Sus scrofa AP2S1 AP complex subunit sigma [A0A5G2QYA7]

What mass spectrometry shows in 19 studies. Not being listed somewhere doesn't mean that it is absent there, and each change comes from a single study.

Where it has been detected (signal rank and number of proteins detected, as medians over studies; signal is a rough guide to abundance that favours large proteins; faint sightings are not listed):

  lung  no. 530 of 4600 (1 study)
  liver  no. 590 of 5600 (1 study)
  cerebral cortex  no. 570 of 4600 (1 study)
  caudate nucleus  no. 610 of 5100 (1 study)
  glomerulus  no. 330 of 1400 (1 study)
  sperm  no. 620 of 1800 (1 study)
  sperm  no. 720 of 1700 (1 study)
  longissimus dorsi muscle  no. 1400 of 5100 (1 study)
  lung  no. 1400 of 4200 (2 studies, 1300 to 1500)
  breast  no. 1000 of 2200 (1 study)
  anterior pituitary cells  no. 2000 of 6400 (1 study)
  stomach pylorus  no. 1400 of 3000 (1 study)
  airway leukocytes  no. 1300 of 2400 (1 study)
  lung lower lobe  no. 1500 of 3200 (1 study)
  artery  no. 1300 of 2100 (1 study)
  lung upper lobe  no. 1500 of 2900 (1 study)
  kidney  no. 1800 of 3300 (1 study)
  pituitary gland  no. 2600 of 6400 (1 study)
  pancreatic ductal organoids  no. 3000 of 8300 (1 study)
  pancreas  no. 2800 of 6500 (2 studies, 2700 to 2800)
  endometrium  no. 2800 of 5100 (1 study)

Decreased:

  6 months vs 0 months old, large-body Lijiang pigs [longissimus dorsi muscle of large-body Lijiang pigs]: 2× (n=3)